Acyl-coenzyme A oxidase (LOC100382424), Zea mays [C0P7J5]

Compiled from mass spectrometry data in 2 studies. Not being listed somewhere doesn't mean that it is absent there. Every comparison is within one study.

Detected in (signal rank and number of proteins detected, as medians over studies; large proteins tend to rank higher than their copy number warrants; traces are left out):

  leaf  rank 430 of 1500 (1 study)
  root  rank 650 of 990 (1 study)

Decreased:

  PEG osmotic stress vs control in tolerant line [leaves of popcorn maize seedlings of the osmotic-tolerant inbred line 1824-2]: 1.6× (n=3)